== Opium poppy seedlings (variety 108): reduced watering versus normal watering over the first week after sowing ==

Opium poppy seeds were sown and watered daily with either 5 mL or 1 mL of water for seven days. The whole seedlings were then harvested and their proteins compared. Dehydrins and other late-embryogenesis-abundant (LEA) proteins are classic markers of plant water deficit because they help protect cell structures during dehydration.

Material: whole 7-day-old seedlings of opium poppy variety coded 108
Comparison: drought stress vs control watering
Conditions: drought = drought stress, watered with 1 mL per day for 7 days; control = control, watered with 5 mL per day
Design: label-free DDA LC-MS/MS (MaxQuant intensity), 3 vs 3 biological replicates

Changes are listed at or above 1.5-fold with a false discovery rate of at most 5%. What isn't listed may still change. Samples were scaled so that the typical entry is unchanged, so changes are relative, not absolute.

Of 4607 proteins tested, 21 were higher and 4 lower in “drought” than in “control”.

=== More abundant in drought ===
C5167_045749, Uncharacterized protein [A0A4Y7LE41] | 13-fold, 3/3 agree
C5167_011244, Pathogen-related protein-like [A0A4Y7K5R5] | 12-fold, 3/3 agree
C5167_037602, Dehydrin [A0A4Y7IB57] | 10-fold, 3/3 agree
C5167_033744, Magnesium transporter [A0A4Y7KCM7] | 7.4-fold, 3/3 agree
C5167_023263, Cysteine proteinase [A0A4Y7JNX9] | 4.6-fold, 3/3 agree
C5167_022042, Hydrolase_4 domain-containing protein [A0A4Y7JJU0] | 4-fold, 3/3 agree
C5167_018846, Uncharacterized protein [A0A4Y7IRS1] | 3.3-fold, 3/3 agree

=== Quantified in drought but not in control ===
C5167_048498, LTI65/LTI78 N-terminal domain-containing protein [A0A4Y7KLP8] | 3/3 replicates
C5167_047892, Uncharacterized protein [A0A4Y7LJG8] | 3/3 replicates
C5167_051076, Methionine gamma-lyase [A0A4Y7KU08] | 3/3 replicates
C5167_031324, Knottin scorpion toxin-like domain-containing protein [A0A4Y7K577] | 3/3 replicates
C5167_013278, Aa_trans domain-containing protein [A0A4Y7J3U6] | 3/3 replicates
C5167_003055, Magnesium transporter [A0A4Y7L3T3] | 3/3 replicates
C5167_006000, DUF1338 domain-containing protein [A0A4Y7JC73] | 3/3 replicates
C5167_020716, PRK domain-containing protein [A0A4Y7IUC5] | 3/3 replicates
C5167_004980, Expansin-like EG45 domain-containing protein [A0A4Y7JD04] | 3/3 replicates
C5167_013934, Cupin type-1 domain-containing protein [A0A4Y7J607] | 3/3 replicates
C5167_010531, Xyloglucan endotransglucosylase/hydrolase [A0A4Y7K0J7] | 3/3 replicates
C5167_023496, Peptidase A1 domain-containing protein [A0A4Y7JL00] | 3/3 replicates
C5167_041241, 4-hydroxyphenylpyruvate dioxygenase [A0A4Y7ILF6] | 3/3 replicates
C5167_017165, Hexosyltransferase [A0A4Y7IIM3] | 3/3 replicates

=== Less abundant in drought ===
C5167_050108, Rubis-subs-bind domain-containing protein [A0A4Y7KP54] | 6.5-fold, 3/3 agree
THI1, Thiamine thiazole synthase, chloroplastic [A0A4Y7JWY2] | 3.1-fold, 3/3 agree
C5167_036878, ATP synthase delta chain, chloroplastic [A0A4Y7I4X1] | 2.5-fold, 3/3 agree
C5167_039077, Uncharacterized protein [A0A4Y7IEM1] | 2.1-fold, 3/3 agree

The proteins raised under drought include a dehydrin, a typical dehydration-induced LEA-family protein, and an LTI65/LTI78-type protein, also typical of dehydration-induced responses. Cell-wall remodelling proteins (an expansin-like protein and a xyloglucan endotransglucosylase/hydrolase) and proteases also rise. Because whole seedlings were sampled and drought-stressed seedlings are smaller, part of the differences may reflect changes in the proportion of root and green tissue rather than changes within cells.